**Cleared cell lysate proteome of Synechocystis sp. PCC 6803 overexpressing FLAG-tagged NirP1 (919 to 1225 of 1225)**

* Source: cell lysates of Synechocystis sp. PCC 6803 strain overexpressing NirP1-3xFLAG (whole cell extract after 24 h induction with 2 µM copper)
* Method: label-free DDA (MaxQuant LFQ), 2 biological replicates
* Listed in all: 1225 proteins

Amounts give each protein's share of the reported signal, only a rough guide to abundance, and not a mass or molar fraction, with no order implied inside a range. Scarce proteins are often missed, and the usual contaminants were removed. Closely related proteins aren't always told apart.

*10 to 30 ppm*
Glutaredoxin arsenate reductase (arsC); Arsenate reductase ArsI2 (arsI2/arsI1); (S)-8-amino-7-oxononanoate synthase BioU (bioU); Carboxysome shell protein CcmK3 (ccmK3); Photosystem I-associated linker protein CpcL (cpcL); RNA helicase CrhR (crhR); GTPase Der (der); D-aminoacyl-tRNA deacylase (dtd3); Beta-ketoacyl-[acyl-carrier-protein] synthase III (fabH).
3-hydroxyacyl-[acyl-carrier-protein] dehydratase FabZ (fabZ); Fumarate hydratase class II (fumC); Phosphoheptose isomerase (gmhA); Histidine--tRNA ligase (hisS); 2-C-methyl-D-erythritol 2,4-cyclodiphosphate synthase (ispF); Circadian clock protein KaiB3 (kaiB3); Elongation factor 4 (lepA); DNA ligase (ligA); Putative cell division topological specificity factor (minE).
Iron-sulfur cluster carrier protein (mrp); UDP-N-acetylmuramate--L-alanine ligase (murC); UDP-N-acetylmuramoylalanine--D-glutamate ligase (murD); N-acetylmuramic acid 6-phosphate etherase (murQ); Probable nicotinate-nucleotide pyrophosphorylase [carboxylating] (nadC); NAD(P)H-quinone oxidoreductase chain 4-1 (ndhD1); High-affinity Na(+)/H(+) antiporter NhaS3 (nhaS3); Transcriptional repressor NrdR (nrdR); Ribosomal protein L11 methyltransferase (prmA).
Dihydroorotase (pyrC); Orotidine 5'-phosphate decarboxylase (pyrF); 7-cyano-7-deazaguanine synthase (queC); NADPH-dependent 7-cyano-7-deazaguanine reductase (queF); Riboflavin biosynthesis protein RibBA (ribBA); Ribonuclease E (rne); Ribonuclease HI (rnhA); Ribosomal silencing factor RsfS (rsfS); RNA polymerase sigma factor SigA (sigA).
Probable RNA polymerase sigma-C factor (sigC); positive phototaxis protein, homologous to chemotaxis protein CheA, two-component hybrid histidine kinase (sll0043); chorismate mutase (sll0109); Sll0147 protein (sll0147); Putative ORF1 (sll0175); glucose-1-phosphate thymidylyltransferase (sll0207); Aldehyde decarbonylase (sll0208); Sll0216 protein (sll0216); periplasmic protein, function unknown (sll0319).
urea transport system ATP-binding protein (sll0374); two-component response regulator OmpR subfamily (sll0396); Sll0456 protein (sll0456); unknown protein (sll0645); Sll0740 protein (sll0740); Sll0749 protein (sll0749); ABC transporter ATP-binding protein (sll0759); nitrilase (sll0784); cytochrome c oxidase subunit II (sll0813).
Uncharacterized oxidoreductase sll0816 (sll0816); Sll0858 protein (sll0858); Sll0860 protein (sll0860); Carboxyaminopropylagmatine decarboxylase (sll0873); Sll0877 protein (sll0877); CysQ protein homolog (sll0895); Nucleoside triphosphate pyrophosphatase (sll0905); unknown protein (sll0909); ATP-dependent helicase PcrA (sll1143).
similar to hemolysin secretion protein (sll1181); Sll1222 protein (sll1222); unknown protein (sll1239); Sll1252 protein (sll1252); unknown protein (sll1272); Uncharacterized ribonuclease sll1290 (sll1290); two-component response regulator PatA subfamily (sll1291); unknown protein (sll1338); putative oxalate decarboxylase, periplasmic protein (sll1358).
cAMP receptor protein, essential for motility (sll1371); Putative 5'-nucleotidase alr3139 (sll1459); Sll1461 protein (sll1461); ABC-transporter membrane fusion protein (sll1481); Sll1495 protein (sll1495); Sll1532 protein (sll1532); Apocarotenoid-15,15'-oxygenase (sll1541); exopolyphosphatase (sll1546); hypothetical protein (sll1581).
folylpolyglutamate synthase (sll1612); Sll1660 protein (sll1660); Sll1675 protein (sll1675); Ycf51-like protein (sll1702); unknown protein (sll1739); periplasmic protein, function unknown (sll1835); L-threonylcarbamoyladenylate synthase (sll1866); UPF0047 protein sll1880 (sll1880); two-component sensor histidine kinase (sll1888).
Sll1938 protein (sll1938); chromosome partitioning protein, ParA family (sll6093); plasmid partition protein ParA homolog (sll7044); unknown protein (sll7089); Slr0031 protein (slr0031); Iron-sulfur cluster assembly SufBD family protein slr0074 (slr0074); gamma-tocopherol methyltransferase (slr0089); unknown protein (slr0111); unknown protein (slr0145).
Slr0146 protein (slr0146); a part of pilC, pilin biogenesis protein, required for twitching motility (slr0162); a part of pilC, pilin biogenesis protein, required for twitching motility (slr0163); photosystem I assembly related protein Ycf37 (slr0171); Uncharacterized oxidoreductase slr0229 (slr0229); Thioredoxin-like protein slr0233 (slr0233); Slr0287 protein (slr0287); probable oxidoreductase (slr0338); Slr0376 protein (slr0376).
Slr0380 protein (slr0380); unknown protein (slr0416); Slr0440 protein (slr0440); Auxin-induced protein (slr0545); Slr0565 protein (slr0565); ribonucleoside-diphosphate reductase beta chain (slr0591); Slr0613 protein (slr0613); Slr0619 protein (slr0619); unknown protein (slr0634).
Slr0664 protein (slr0664); Slr0698 protein (slr0698); Slr0740 protein (slr0740); Slr0773 protein (slr0773); L-amino acid dehydrogenase (slr0782); MoxR protein homolog (slr0835); dTDP-glucose 4,6-dehydratase (slr0836); probable sugar kinase (slr0862); Uncharacterized protein slr0903 (slr0903).
Methionine aminopeptidase A (slr0918); Slr0930 protein (slr0930); unknown protein (slr0937); Slr0941 protein (slr0941); glucose-1-phosphate cytidylyltransferase (slr0983); CDP-glucose 4,6-dehydratase (slr0984); Probable transcriptional regulatory protein slr0989 (slr0989); Slr1035 protein (slr1035); putative TatA protein (slr1046).
probable glycosyltransferase (slr1064); Slr1194 protein (slr1194); pyridine nucleotide transhydrogenase alpha subunit (slr1239); unknown protein (slr1258); Slr1259 protein (slr1259); Slr1260 protein (slr1260); Uncharacterized protein slr1261 (slr1261); Slr1263 protein (slr1263); Slr1362 protein (slr1362).
periplasmic protein, function unknown (slr1406); Slr1415 protein (slr1415); Uncharacterized SufE-like protein slr1419 (slr1419); unknown protein (slr1505); sodium-dependent bicarbonate transporter (slr1512); hypothetical protein (slr1519); unknown protein (slr1537); Probable glutaredoxin slr1562 (slr1562); Slr1579 protein (slr1579).
two-component transcription regulator (slr1588); chromosome partitioning ATPase, ParA family (slr1597); long-chain-fatty-acid CoA ligase (slr1609); N-acyl-L-amino acid amidohydrolase (slr1653); two-component response regulator PatA subfamily (slr1693); Slr1732 protein (slr1732); photosystem II 13 kDa protein homolog (slr1739); oligopeptide binding protein of ABC transporter (slr1740); Slr1753 protein (slr1753).
unknown protein (slr1768); ferredoxin, petF-like protein (slr1828); Slr1951 protein (slr1951); unknown protein (slr2018); Slr2060 protein (slr2060); Slr2122 protein (slr2122); Methylenetetrahydrofolate reductase (slr2141); Slr5023 protein (slr5023); probable short-chain dehydrogenase (slr5088).
Slr6039 protein (slr6039); unknown protein (slr7011); unknown protein (slr7061); plasmid partitioning protein, ParA family (slr8015); SsrA-binding protein (smpB); hypothetical protein (ssl0385); hypothetical protein (ssl2807); unknown protein (ssl2814); unknown protein (ssr0335).
unknown protein (ssr2049); Probable glutaredoxin ssr2061 (ssr2061); Uncharacterized protein ssr3402 (ssr3402); Methylenetetrahydrofolate--tRNA-(uracil-5-)-methyltransferase TrmFO (trmFO); Indole-3-glycerol phosphate synthase (trpC); Urease accessory protein UreG (ureG).

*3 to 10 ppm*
Acetate kinase (ackA); Carbonic anhydrase (ccaA); Carboxysome assembly protein CcmO (ccmO); Probable cysteine desulfurase (csd); Glycine dehydrogenase (decarboxylating) (gcvP); Glycerol-3-phosphate dehydrogenase (glpD); Guanylate kinase (gmk); Histidine biosynthesis bifunctional protein HisIE (hisI); Circadian clock oscillator protein KaiA (kaiA); S-methyl-5'-thioadenosine phosphorylase (mtnP).
L-aspartate oxidase (nadB); 3-methyl-2-oxobutanoate hydroxymethyltransferase (panB); 4-hydroxythreonine-4-phosphate dehydrogenase (pdxA); S-adenosylmethionine:tRNA ribosyltransferase-isomerase (queA); Riboflavin biosynthesis protein RibD (ribD); unknown protein (sll0008); Sll0023 protein (sll0023); cell division protein Ftn2 homolog (sll0169); glycolate oxidase subunit GlcD (sll0404); Sll0413 protein (sll0413).
Sll0414 protein (sll0414); unknown protein (sll0443); unknown protein (sll0595); unknown protein (sll0630); Sll0685 protein (sll0685); Sll0827 protein (sll0827); Sll0862 protein (sll0862); Uncharacterized protein sll1178 (sll1178); Sll1233 protein (sll1233); Sll1355 protein (sll1355).
Sll1505 protein (sll1505); unknown protein (sll1528); ferredoxin like protein (sll1584); Uncharacterized protein sll1613 (sll1613); Sll1640 protein (sll1640); Uncharacterized protein sll1895 (sll1895); acetyltransferase (sll1900); Sll1913 protein (sll1913); ferric uptake regulation protein (sll1937); unknown protein (sll1950).
processing protease (sll2009); unknown protein (sll5128); unknown protein (sll7062); Sll8004 protein (sll8004); Slr0065 protein (slr0065); DnAJ-like protein slr0093 (slr0093); Slr0105 protein (slr0105); Slr0110 protein (slr0110); unknown protein (slr0184); peptidylprolyl isomerase (slr0208).
Slr0300 protein (slr0300); cysteine desulfurase NifS (slr0387); CinA-like protein (slr0427); unknown protein (slr0458); hypothetical protein YCF46 (slr0480); two-component sensor histidine kinase (slr0484); Ycf66-like protein (slr0503); Slr0598 protein (slr0598); Putative biopolymer transport protein ExbD (slr0678); Slr0689 protein (slr0689).
Slr0816 protein (slr0816); type 2 NADH dehydrogenase (slr0851); Slr0967 protein (slr0967); Putative tRNA (cytidine(34)-2'-O)-methyltransferase (slr0992); unknown protein (slr1071); similar to ankyrin (slr1109); Slr1122 protein (slr1122); hypothetical protein (slr1188); urea transport system permease protein (slr1201); Slr1203 protein (slr1203).
Slr1207 protein (slr1207); Mg2+ transport protein (slr1216); quinol oxidase subunit I (slr1379); similar to MorR protein (slr1416); precorrin isomerase (slr1467); Slr1472 protein (slr1472); Slr1533 protein (slr1533); Purine nucleoside phosphorylase slr1573 (slr1573); unknown protein (slr1670); Uncharacterized protein slr1717 (slr1717).
probable cobyric acid synthase (slr1742); Slr1800 protein (slr1800); Slr1811 protein (slr1811); Slr1813 protein (slr1813); Slr1814 protein (slr1814); periplasmic protein, function unknown (slr2004); probable two-component response regulator (slr2041); putative hydrolase (slr2053); iron-sulfur cluster binding protein homolog (slr2059); two-component response regulator (slr2100).
RND multidrug efflux transporter (slr2131); unknown protein (slr5051); unknown protein (slr6012); Slr7060 protein (slr7060); Biosynthetic arginine decarboxylase 1 (speA1); hypothetical protein YCF40 (ssr0102); 5'-nucleotidase SurE (surE); Bifunctional protein ThiO/ThiG (thiO/thiG); UvrABC system protein B (uvrB); Protein nucleotidyltransferase YdiU (ydiU).

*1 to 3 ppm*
Magnesium-protoporphyrin IX monomethyl ester [oxidative] cyclase 2 (acsF2); Sirohydrochlorin cobaltochelatase (cbiX); UDP-N-acetylglucosamine 1-carboxyvinyltransferase (murA); Poly(3-hydroxyalkanoate) polymerase subunit PhaE (phaE); Ribosomal protein uS12 methylthiotransferase RimO (rimO); Sugar fermentation stimulation protein homolog (sfsA); Putative esterase sll0410 (sll0410); unknown protein (sll0563); Sll0744 protein (sll0744); unknown protein (sll1273); Sll1381 protein (sll1381); Mn transporter MntC (sll1598); protein involved in low CO2-inducible, high affinity CO2 uptake (sll1734); Slr0280 protein (slr0280); Slr0362 protein (slr0362); similar to mannose-1-phosphate guanylyltransferase (slr0493); Slr0842 protein (slr0842); Slr1143 protein (slr1143); Slr1235 protein (slr1235); Slr8030 protein (slr8030); Ssl0483 protein (ssl0483).